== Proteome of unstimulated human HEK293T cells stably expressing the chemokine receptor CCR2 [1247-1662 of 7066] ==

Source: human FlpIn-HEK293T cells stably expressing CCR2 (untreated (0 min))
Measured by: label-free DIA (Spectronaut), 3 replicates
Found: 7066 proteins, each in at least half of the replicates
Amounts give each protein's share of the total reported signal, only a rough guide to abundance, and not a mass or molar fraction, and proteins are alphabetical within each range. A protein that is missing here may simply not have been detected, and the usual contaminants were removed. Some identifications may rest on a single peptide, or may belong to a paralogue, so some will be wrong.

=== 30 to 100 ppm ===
AAAS [Q9NRG9]
ABI1 [Q8IZP0]
ACADVL [P49748]
ACSL3 [O95573]
ACTN1 [P12814]
ADI1 [Q9BV57]
ADRM1 [Q16186]
AFDN [P55196]
AFG2A [Q8NB90]
AFG3L2 [Q9Y4W6]
AGK [Q53H12]
AHNAK [Q09666]
AK4 [P27144]
AK6 [Q9Y3D8]
AKAP12 [Q02952]
AKR1B1 [P15121]
ALDH3A2 [P51648]
ANKHD1 [Q8IWZ3]
ANXA1 [P04083]
AP2A1 [O95782]
AP2B1 [P63010]
AP3S1 [Q92572]
APOO [Q9BUR5]
ARF4 [P18085]
ARPC1A [Q92747]
ARPC2 [O15144]
ARPC4 [P59998]
ARPC5L [Q9BPX5]
ASS1 [P00966]
ATAD3B [Q5T9A4]
ATP5ME [P56385]
ATP5PB [P24539]
ATP5PF [P18859]
ATRIP [Q8WXE1]
AUP1 [Q9Y679]
BAZ1B [Q9UIG0]
BCAP31 [P51572]
BCAS2 [O75934]
BPNT1 [O95861]
BTF3L4 [Q96K17]
C12orf57 [Q99622]
CAB39 [Q9Y376]
CADM1 [Q9BY67]
CAPN1 [P07384]
CARM1 [Q86X55]
CASP3 [P42574]
CBFB [Q13951]
CBS [P35520]
CCDC47 [Q96A33]
CCDC6 [Q16204]
CD81 [P60033]
CDC123 [O75794]
CDK11B [P21127]
CDK2AP1 [O14519]
CERS2 [Q96G23]
CFDP1 [Q9UEE9]
CFL2 [Q9Y281]
CHD3 [Q12873]
CHD4 [Q14839]
CHERP [Q8IWX8]
CHTOP [Q9Y3Y2]
CIAO2B [Q9Y3D0]
CKAP2 [Q8WWK9]
CLIC4 [Q9Y696]
CLPX [O76031]
CLTB [P09497]
CNP [P09543]
COA6 [Q5JTJ3]
COASY [Q13057]
COMT [P21964]
COPS2 [P61201]
COPS6 [Q7L5N1]
COQ6 [Q9Y2Z9]
CORO1B [Q9BR76]
COX7A2 [P14406]
CPSF2 [Q9P2I0]
CRMP1 [Q14194]
CRYZ [Q08257]
CUL2 [Q13617]
CUL3 [Q13618]
CWF19L1 [Q69YN2]
CYFIP1 [Q7L576]
CYRIB [Q9NUQ9]
CZIB [Q9NWV4]
DAP3 [P51398]
DCTN4 [Q9UJW0]
DCUN1D5 [Q9BTE7]
DDI2 [Q5TDH0]
DDRGK1 [Q96HY6]
DDX19A [Q9NUU7]
DDX23 [Q9BUQ8]
DDX47 [Q9H0S4]
DDX50 [Q9BQ39]
DDX54 [Q8TDD1]
DFFA [O00273]
DHFR [P00374]
DIMT1 [Q9UNQ2]
DNAAF5 [Q86Y56]
DNAJC2 [Q99543]
DNAJC8 [O75937]
DNM2 [P50570]
DNMT1 [P26358]
DPYSL5 [Q9BPU6]
DR1 [Q01658]
DRAP1 [Q14919]
DYNC1LI2 [O43237]
DYNLL1 [P63167]
ECSIT [Q9BQ95]
EDC3 [Q96F86]
EHD4 [Q9H223]
EIF2A [Q9BY44]
EIF2B1 [Q14232]
EIF2B2 [P49770]
EIF2B3 [Q9NR50]
EIF2B4 [Q9UI10]
EIF2B5 [Q13144]
EIF4E [P06730]
ELOC [Q15369]
ELP3 [Q9H9T3]
EMC1 [Q8N766]
EMG1 [Q92979]
EML4 [Q9HC35]
ENPEP [Q07075]
EPB41L2 [O43491]
EPB41L3 [Q9Y2J2]
EPPK1 [P58107]
EPS15L1 [Q9UBC2]
ERO1A [Q96HE7]
EXOSC10 [Q01780]
EXOSC3 [Q9NQT5]
FADS2 [O95864]
FAF1 [Q9UNN5]
FAF2 [Q96CS3]
FAM136A [Q96C01]
FAM162A [Q96A26]
FAM98A [Q8NCA5]
FKBP10 [Q96AY3]
FKBP2 [P26885]
FKBP8 [Q14318]
FLII [Q13045]
FXR2 [P51116]
G3BP2 [Q9UN86]
GAPVD1 [Q14C86]
GET3 [O43681]
GGH [Q92820]
GIGYF2 [Q6Y7W6]
GIPC1 [O14908]
GK [P32189]
GLA [P06280]
GLUL [P15104]
GNAI2 [P04899]
GNL1 [P36915]
GNL2 [Q13823]
GNS [P15586]
GON7 [Q9BXV9]
GRB2 [P62993]
GRHPR [Q9UBQ7]
GRPEL1 [Q9HAV7]
GSK3A [P49840]
GSTA4 [O15217]
GTF2F1 [P35269]
H1-0 [P07305]
HEATR3 [Q7Z4Q2]
HEBP1 [Q9NRV9]
HELLS [Q9NRZ9]
HEXB [P07686]
HIBCH [Q6NVY1]
HINT2 [Q9BX68]
HLA-C [P10321]
HSD17B12 [Q53GQ0]
HSPA6 [P17066]
HYPK [Q9NX55]
IARS2 [Q9NSE4]
IDI1 [Q13907]
IGF2BP2 [Q9Y6M1]
ILKAP [Q9H0C8]
IMPA1 [P29218]
IMPDH1 [P20839]
IRF2BP2 [Q7Z5L9]
ITGB1 [P05556]
JMJD6 [Q6NYC1]
KDM1A [O60341]
KIF11 [P52732]
KIF5C [O60282]
KIFBP [Q96EK5]
LAMP1 [P11279]
LARP4B [Q92615]
LAS1L [Q9Y4W2]
LETM1 [O95202]
LGALS3BP [Q08380]
LRPAP1 [P30533]
LRRC40 [Q9H9A6]
LSM4 [Q9Y4Z0]
LSM6 [P62312]
LYAR [Q9NX58]
LZIC [Q8WZA0]
MACROH2A2 [Q9P0M6]
MAPK15 [Q8TD08]
MARCKSL1 [P49006]
MBD3 [O95983]
MBNL1 [Q9NR56]
MCMBP [Q9BTE3]
MCTS1 [Q9ULC4]
MDC1 [Q14676]
ME1 [P48163]
METAP2 [P50579]
MIX23 [Q4VC31]
MLEC [Q14165]
MMS19 [Q96T76]
MMTAG2 [Q9BU76]
MOB1B/MOB1A [Q7L9L4]
MPI [P34949]
MRE11 [P49959]
MRPL45 [Q9BRJ2]
MRPS22 [P82650]
MRPS7 [Q9Y2R9]
MTA2 [O94776]
MTAP [Q13126]
MTHFD1L [Q6UB35]
MTHFD2 [P13995]
MYL1/MYL3 [P05976]
NAPA [P54920]
NAT1 [P18440]
NCAPD2 [Q15021]
NCAPG [Q9BPX3]
NCBP1 [Q09161]
NCSTN [Q92542]
NDUFA4 [O00483]
NDUFA5 [Q16718]
NDUFA9 [Q16795]
NDUFAF2 [Q8N183]
NDUFB11 [Q9NX14]
NDUFB9 [Q9Y6M9]
NDUFS1 [P28331]
NDUFS2 [O75306]
NDUFS7 [O75251]
NDUFV1 [P49821]
NHP2 [Q9NX24]
NIF3L1 [Q9GZT8]
NIFK [Q9BYG3]
NIPSNAP1 [Q9BPW8]
NOC3L [Q8WTT2]
NOMO3/NOMO2 [P69849]
NPLOC4 [Q8TAT6]
NT5DC1 [Q5TFE4]
NUDCD2 [Q8WVJ2]
NUMA1 [Q14980]
NUP133 [Q8WUM0]
NUP155 [O75694]
NUP205 [Q92621]
NUP210 [Q8TEM1]
NUP214 [P35658]
NUP50 [Q9UKX7]
NUP58 [Q9BVL2]
OXSR1 [O95747]
P4HA1 [P13674]
PAF1 [Q8N7H5]
PAK4 [O96013]
PAPSS1 [O43252]
PBDC1 [Q9BVG4]
PBK [Q96KB5]
PDAP1 [Q13442]
PDCD11 [Q14690]
PDCD4 [Q53EL6]
PDE12 [Q6L8Q7]
PDLIM5 [Q96HC4]
PDYN [P01213]
PEF1 [Q9UBV8]
PFDN4 [Q9NQP4]
PFKM [P08237]
PGM3 [O95394]
PGP [A6NDG6]
PITRM1 [Q5JRX3]
PKN2 [Q16513]
PLAA [Q9Y263]
PLPBP [O94903]
PNO1 [Q9NRX1]
POLDIP3 [Q9BY77]
POLR2B [P30876]
POR [P16435]
PPIH [O43447]
PPIL1 [Q9Y3C6]
PPP2CA [P67775]
PPP4C [P60510]
PRAF2 [O60831]
PRPF4 [O43172]
PRPS2 [P11908]
PRRC2A [P48634]
PSMB7 [Q99436]
PSMD4 [P55036]
PSPH [P78330]
PTBP2 [Q9UKA9]
PTCD3 [Q96EY7]
PTRHD1 [Q6GMV3]
PYGB [P11216]
QKI [Q96PU8]
RAB11B [Q15907]
RAB14 [P61106]
RAB1A [P62820]
RAB8A [P61006]
RAD51D [O75771]
RAE1 [P78406]
RANBP3 [Q9H6Z4]
RBM10 [P98175]
RBM17 [Q96I25]
RBM28 [Q9NW13]
RBM4 [Q9BWF3]
RECQL [P46063]
REEP5 [Q00765]
RFC4 [P35249]
RFC5 [P40937]
RNF2 [Q99496]
RPAP1 [Q9BWH6]
RPE [Q96AT9]
RPL37A [P61513]
RPS26 [P62854]
RRP15 [Q9Y3B9]
RSU1 [Q15404]
RTL8C [A6ZKI3]
RTN3 [O95197]
S100A11 [P31949]
SAMM50 [Q9Y512]
SART3 [Q15020]
SBDS [Q9Y3A5]
SCARB2 [Q14108]
SCFD1 [Q8WVM8]
SEC23B [Q15437]
SEC23IP [Q9Y6Y8]
SF3A2 [Q15428]
SF3B4 [Q15427]
SF3B5 [Q9BWJ5]
SFXN3 [Q9BWM7]
SH3GL2 [Q99962]
SH3GLB2 [Q9NR46]
SKIC8 [Q9GZS3]
SLC12A2 [P55011]
SLC16A1 [P53985]
SLC1A5 [Q15758]
SLC25A10 [Q9UBX3]
SLC25A11 [Q02978]
SLC25A24 [Q6NUK1]
SLIRP [Q9GZT3]
SLK [Q9H2G2]
SMAD2 [Q15796]
SMAP [O00193]
SMAP1 [Q8IYB5]
SMARCC1 [Q92922]
SNAP47 [Q5SQN1]
SNRPF [P62306]
SNRPGP15/SNRPG [A8MWD9]
SNW1 [Q13573]
SNX12 [Q9UMY4]
SNX2 [O60749]
SPAG9 [O60271]
SPR [P35270]
SREK1 [Q8WXA9]
SRP54 [P61011]
SRPK1 [Q96SB4]
STAMBPL1 [Q96FJ0]
STAT1 [P42224]
STIM1 [Q13586]
STK26 [Q9P289]
STX12 [Q86Y82]
SULT2A1 [Q06520]
SUPT5H [O00267]
SUPT6H [Q7KZ85]
SUPV3L1 [Q8IYB8]
SURF4 [O15260]
SYMPK [Q92797]
TBL3 [Q12788]
TCAF1 [Q9Y4C2]
TFRC [P02786]
THOC3 [Q96J01]
TIA1 [P31483]
TIAL1 [Q01085]
TIPRL [O75663]
TK1 [P04183]
TKFC [Q3LXA3]
TMCO1 [Q9UM00]
TMEM97 [Q5BJF2]
TMOD3 [Q9NYL9]
TNPO3 [Q9Y5L0]
TOMM70 [O94826]
TPP2 [P29144]
TRIM25 [Q14258]
TRIP13 [Q15645]
TRIR [Q9BQ61]
TST [Q16762]
TTN [Q8WZ42]
TXLNG [Q9NUQ3]
UBA3 [Q8TBC4]
UBE2C [O00762]
UBE2E1 [P51965]
UBTF [P17480]
UBXN1 [Q04323]
UBXN7 [O94888]
UCHL5 [Q9Y5K5]
UCK1 [Q9HA47]
UHRF1 [Q96T88]
UMPS [P11172]
UNC45A [Q9H3U1]
UQCRB [P14927]
UQCRH [P07919]
USP11 [P51784]
UTP14A [Q9BVJ6]
UTP18 [Q9Y5J1]
VPS13A [Q96RL7]
WDR45 [Q9Y484]
WRNIP1 [Q96S55]
ZC3H15 [Q8WU90]
ZC3HAV1 [Q7Z2W4]
ZFR [Q96KR1]
ZNF292 [O60281]
ZNF428 [Q96B54]
ZW10 [O43264]
ZYX [Q15942]